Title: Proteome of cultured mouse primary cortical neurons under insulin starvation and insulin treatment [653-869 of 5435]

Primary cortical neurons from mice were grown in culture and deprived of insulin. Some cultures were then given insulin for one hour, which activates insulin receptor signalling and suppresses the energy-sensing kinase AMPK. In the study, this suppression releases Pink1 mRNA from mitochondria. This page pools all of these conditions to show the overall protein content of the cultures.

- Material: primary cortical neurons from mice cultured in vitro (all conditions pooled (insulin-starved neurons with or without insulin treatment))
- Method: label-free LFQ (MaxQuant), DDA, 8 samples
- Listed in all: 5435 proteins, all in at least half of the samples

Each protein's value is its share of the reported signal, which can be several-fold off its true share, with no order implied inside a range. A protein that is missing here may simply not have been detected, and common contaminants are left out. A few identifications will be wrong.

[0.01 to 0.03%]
- Aaas (Aladin)
- Abcd3 (ATP-binding cassette sub-family D member 3)
- Abce1 (ATP-binding cassette sub-family E member 1)
- Acsl3 (Fatty acid CoA ligase Acsl3)
- Actr10 (Actin-related protein 10)
- Add2 (Beta-adducin)
- Afg2a (ATPase family gene 2 protein homolog A)
- Aimp1 (Aminoacyl tRNA synthase complex-interacting multifunctional protein 1)
- Aimp2 (Aminoacyl tRNA synthase complex-interacting multifunctional protein 2)
- Ak2 (Adenylate kinase 2, mitochondrial)
- Akr1a1 (Aldo-keto reductase family 1 member A1)
- Aldh18a1 (Delta-1-pyrroline-5-carboxylate synthase)
- Ap3d1 (AP-3 complex subunit delta-1)
- Api5 (Apoptosis inhibitor 5)
- Arf4 (ADP-ribosylation factor 4)
- Arf5 (ADP-ribosylation factor 5)
- Armc10 (Armadillo repeat-containing protein 10)
- Atat1 (Alpha-tubulin N-acetyltransferase 1)
- Atp1a1 (Sodium/potassium-transporting ATPase subunit alpha-1)
- Atp5f1e (ATP synthase F(1) complex subunit epsilon, mitochondrial)
- Atp6v0c (V-type proton ATPase 16 kDa proteolipid subunit c)
- Atp6v1e1 (V-type proton ATPase subunit E 1)
- Cab39 (Calcium-binding protein 39)
- Calu (Calumenin)
- Capza2 (F-actin-capping protein subunit alpha-2)
- Capzb (F-actin-capping protein subunit beta)
- Cdc5l (Cell division cycle 5-like protein)
- Cend1 (Cell cycle exit and neuronal differentiation protein 1)
- Cfl2 (Cofilin-2)
- Cirbp (Cold-inducible RNA-binding protein)
- Ckap5 (Cytoskeleton-associated protein 5)
- Clasp1 (CLIP-associating protein 1)
- Clta (Clathrin light chain)
- Cnn3 (Calponin-3)
- Copb1 (Coatomer subunit beta)
- Cox6b1 (Cytochrome c oxidase subunit 6B1)
- Cox7a2 (Cytochrome c oxidase subunit 7A2, mitochondrial)
- Cox7c (Cytochrome c oxidase subunit 7C, mitochondrial)
- Ctnnd2 (Catenin delta-2)
- Cyb5b (Cytochrome b5 type B)
- Cyfip2 (Cytoplasmic FMR1-interacting protein 2)
- Cyria (CYFIP-related Rac1 interactor A)
- Dazap1 (DAZ-associated protein 1)
- Ddost (Dolichyl-diphosphooligosaccharide--protein glycosyltransferase 48 kDa subunit)
- Ddx21 (Nucleolar RNA helicase 2)
- Dkc1 (H/ACA ribonucleoprotein complex subunit DKC1)
- Dnajc5 (DnaJ homolog subfamily C member 5)
- Dnm2 (Dynamin-2)
- Dpysl4 (Dihydropyrimidinase-related protein 4)
- Ehd1 (EH domain-containing protein 1)
- Eif3c (Eukaryotic translation initiation factor 3 subunit C)
- Eif3h (Eukaryotic translation initiation factor 3 subunit H)
- Eif4a2 (Eukaryotic initiation factor 4A-II)
- Eif4g2 (Eukaryotic translation initiation factor 4 gamma 2)
- Eif5 (Eukaryotic translation initiation factor 5)
- Eloc (Elongin-C)
- Emc1 (ER membrane protein complex subunit 1)
- Epm2aip1 (EPM2A-interacting protein 1)
- Eprs1 (Bifunctional glutamate/proline--tRNA ligase)
- Fkbp1a (Peptidyl-prolyl cis-trans isomerase FKBP1A)
- Ftl1 (Ferritin light chain 1)
- Fxyd6 (FXYD domain-containing ion transport regulator 6)
- Ggt7 (Glutathione hydrolase 7)
- Gls (Glutaminase kidney isoform, mitochondrial)
- Glud1 (Glutamate dehydrogenase 1, mitochondrial)
- Glyr1 (Cytokine-like nuclear factor N-PAC)
- Gm14151 (Sperm motility kinase X)
- Gmps (GMP synthase [glutamine-hydrolyzing])
- Gna11 (Guanine nucleotide-binding protein subunit alpha-11)
- Golm2 (Protein GOLM2)
- Gpc2 (Glypican-2)
- Gpd2 (Glycerol-3-phosphate dehydrogenase, mitochondrial)
- Gpm6b (Neuronal membrane glycoprotein M6-b)
- Gspt1 (Eukaryotic peptide chain release factor GTP-binding subunit ERF3A)
- Gstm1 (Glutathione S-transferase Mu 1)
- Hdgfl3 (Hepatoma-derived growth factor-related protein 3)
- Hint2 (Adenosine 5'-monophosphoramidase HINT2)
- Hmgcl (Hydroxymethylglutaryl-CoA lyase, mitochondrial)
- Hs3st1 (Heparan sulfate glucosamine 3-O-sulfotransferase 1)
- Ilf3 (Interleukin enhancer-binding factor 3)
- Itfg1 (T-cell immunomodulatory protein)
- Kars1 (Lysine--tRNA ligase)
- Kctd12 (BTB/POZ domain-containing protein KCTD12)
- Kif5b (Kinesin-1 heavy chain)
- Kpna4 (Importin subunit alpha-3)
- Lamb1 (Laminin subunit beta-1)
- Lamp1 (Lysosome-associated membrane glycoprotein 1)
- Lamtor3 (Ragulator complex protein LAMTOR3)
- Lap3 (Cytosol aminopeptidase)
- Lonp1 (Lon protease homolog, mitochondrial)
- Lrp1 (Prolow-density lipoprotein receptor-related protein 1)
- Lsm5 (U6 snRNA-associated Sm-like protein LSm5)
- Macrod2 (ADP-ribose glycohydrolase MACROD2)
- Mapk1 (Mitogen-activated protein kinase 1)
- Mapre2 (Microtubule-associated protein RP/EB family member 2)
- Mest (Mesoderm-specific transcript protein)
- Micos13 (MICOS complex subunit MIC13)
- Minpp1 (Multiple inositol polyphosphate phosphatase 1)
- Mrpl12 (Large ribosomal subunit protein bL12m)
- Mtdh (Protein LYRIC)
- Mtnd5 (NADH-ubiquinone oxidoreductase chain 5)
- Mtpn (Myotrophin)
- Mtx2 (Metaxin-2)
- Myo1b (Unconventional myosin-Ib)
- Nbea (Neurobeachin)
- Nckap1 (Nck-associated protein 1)
- Ncoa5 (Nuclear receptor coactivator 5)
- Ndrg1 (Protein NDRG1)
- Ndufa12 (NADH dehydrogenase [ubiquinone] 1 alpha subcomplex subunit 12)
- Ndufs2 (NADH dehydrogenase [ubiquinone] iron-sulfur protein 2, mitochondrial)
- Ndufs3 (NADH dehydrogenase [ubiquinone] iron-sulfur protein 3, mitochondrial)
- Ndufs6 (NADH dehydrogenase [ubiquinone] iron-sulfur protein 6, mitochondrial)
- Nedd4 (E3 ubiquitin-protein ligase NEDD4)
- Nfu1 (NFU1 iron-sulfur cluster scaffold homolog, mitochondrial)
- Nipsnap1 (Protein NipSnap homolog 1)
- Nmt1 (Glycylpeptide N-tetradecanoyltransferase 1)
- Nrbp1 (Nuclear receptor-binding protein)
- Ociad1 (OCIA domain-containing protein 1)
- Opa1 (Dynamin-like GTPase OPA1, mitochondrial)
- Osbpl8 (Oxysterol-binding protein-related protein 8)
- Otub1 (Ubiquitin thioesterase OTUB1)
- Pafah1b1 (Platelet-activating factor acetylhydrolase IB subunit beta)
- Palm (Paralemmin-1)
- Panx1 (Pannexin-1)
- Pc (Pyruvate carboxylase, mitochondrial)
- Pcbp1 (Poly(rC)-binding protein 1)
- Pcyox1 (Prenylcysteine oxidase 1)
- Pdia4 (Protein disulfide-isomerase A4)
- Pea15 (Astrocytic phosphoprotein PEA-15)
- Pgap1 (GPI inositol-deacylase)
- Pgd (6-phosphogluconate dehydrogenase, decarboxylating)
- Phgdh (D-3-phosphoglycerate dehydrogenase)
- Picalm (Phosphatidylinositol-binding clathrin assembly protein)
- Plcb1 (1-phosphatidylinositol 4,5-bisphosphate phosphodiesterase beta-1)
- Pmpca (Mitochondrial-processing peptidase subunit alpha)
- Por (NADPH--cytochrome P450 reductase)
- Ppa1 (Inorganic pyrophosphatase)
- Ppid (Peptidyl-prolyl cis-trans isomerase D)
- Ppp1cb (Serine/threonine-protein phosphatase PP1-beta catalytic subunit)
- Ppp3cb (Serine/threonine-protein phosphatase 2B catalytic subunit beta isoform)
- Prkar2a (cAMP-dependent protein kinase type II-alpha regulatory subunit)
- Prpf19 (Pre-mRNA-processing factor 19)
- Prpsap1 (Phosphoribosyl pyrophosphate synthase-associated protein 1)
- Prune1 (Exopolyphosphatase PRUNE1)
- Psat1 (Phosphoserine aminotransferase)
- Psma1 (Proteasome subunit alpha type-1)
- Psma6 (Proteasome subunit alpha type-6)
- Psmc5 (26S proteasome regulatory subunit 8)
- Psmd8 (26S proteasome non-ATPase regulatory subunit 8)
- Psme1 (Proteasome activator complex subunit 1)
- Psme2 (Proteasome activator complex subunit 2)
- Ptms (Parathymosin)
- Puf60 (Poly(U)-binding-splicing factor PUF60)
- Rab5a (Ras-related protein Rab-5A)
- Rad23b (UV excision repair protein RAD23 homolog B)
- Rap1b (Ras-related protein Rap-1b)
- Rap2b (Ras-related protein Rap-2b)
- Rbbp4 (Histone-binding protein RBBP4)
- Rbm14 (RNA-binding protein 14)
- Rcc1 (Regulator of chromosome condensation)
- Reep2 (Receptor expression-enhancing protein 2)
- Rnf213 (E3 ubiquitin-protein ligase RNF213)
- Rpl18a (Large ribosomal subunit protein eL20)
- Rpl21 (Large ribosomal subunit protein eL21)
- Rpl29 (Large ribosomal subunit protein eL29)
- Rpl30 (Large ribosomal subunit protein eL30)
- Rpl32 (Large ribosomal subunit protein eL32)
- Rpl34 (Large ribosomal subunit protein eL34)
- Rpl35a (Large ribosomal subunit protein eL33)
- Rpl37a (Large ribosomal subunit protein eL43)
- Rpn1 (Dolichyl-diphosphooligosaccharide--protein glycosyltransferase subunit 1)
- Rps27 (Small ribosomal subunit protein eS27)
- Rps27l (Small ribosomal subunit protein eS27-like)
- RTRAF (RNA transcription, translation and transport factor protein)
- Ruvbl1 (RuvB-like 1)
- Ruvbl2 (RuvB-like 2)
- Safb (Scaffold attachment factor B1)
- Sarm1 (NAD(+) hydrolase SARM1)
- Scrn1 (Secernin-1)
- Sec11a (Signal peptidase complex catalytic subunit SEC11A)
- Sec23a (Protein transport protein Sec23A)
- Sec61b (Protein transport protein Sec61 subunit beta)
- Selenof (Selenoprotein F)
- Septin3 (Neuronal-specific septin-3)
- Set (Protein SET)
- Sgta (Small glutamine-rich tetratricopeptide repeat-containing protein alpha)
- Slc25a22 (Mitochondrial glutamate carrier 1)
- Slirp (SRA stem-loop-interacting RNA-binding protein, mitochondrial)
- Smc4 (Structural maintenance of chromosomes protein 4)
- Snrpb/Snrpn (Small nuclear ribonucleoprotein-associated protein B)
- Snw1 (SNW domain-containing protein 1)
- Srcap (Snf2-related CREBBP activator protein)
- Srsf10 (Serine/arginine-rich splicing factor 10)
- Ssr4 (Translocon-associated protein subunit delta)
- Ssrp1 (FACT complex subunit SSRP1)
- Stx1a (Syntaxin-1A)
- Stx1b (Syntaxin-1B)
- Sumo2 (Small ubiquitin-related modifier 2)
- Surf4 (Surfeit locus protein 4)
- Syn1 (Synapsin-1)
- Syp (Synaptophysin)
- Tagln3 (Transgelin-3)
- Taldo1 (Transaldolase)
- Tmpo (Lamina-associated polypeptide 2, isoforms beta/delta/epsilon/gamma)
- Tmx2 (Thioredoxin-related transmembrane protein 2)
- Tra2b (Transformer-2 protein homolog beta)
- Tsn (Translin)
- Txn2 (Thioredoxin, mitochondrial)
- Txnrd1 (Thioredoxin reductase 1, cytoplasmic)
- Ubr2 (E3 ubiquitin-protein ligase UBR2)
- Ufm1 (Ubiquitin-fold modifier 1)
- Uqcrb (Cytochrome b-c1 complex subunit 7)
- Vapb (Vesicle-associated membrane protein-associated protein B)
- Vkorc1l1 (Vitamin K epoxide reductase complex subunit 1-like protein 1)
- Vps29 (Vacuolar protein sorting-associated protein 29)
- Wdr1 (WD repeat-containing protein 1)
- Xpnpep1 (Xaa-Pro aminopeptidase 1)